Gallus gallus ATXN10 (Ataxin-10) [A0A1D5PLC3]

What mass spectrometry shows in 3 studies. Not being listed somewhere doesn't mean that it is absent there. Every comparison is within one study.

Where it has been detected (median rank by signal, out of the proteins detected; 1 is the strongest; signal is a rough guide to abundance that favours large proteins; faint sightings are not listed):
• DT40 cells | no. 2700 of 6100 (1 study)

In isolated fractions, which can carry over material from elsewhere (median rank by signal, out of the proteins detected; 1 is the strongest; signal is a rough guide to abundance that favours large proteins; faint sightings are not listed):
• DT40 cells, chromatin | no. 1600 of 5700 (1 study)

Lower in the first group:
• day 6 vs day 1 of chondrogenic culture — chondrogenic micromass cultures from chicken embryonic limb bud chondroprogenitor cells — 2.1× (n=3)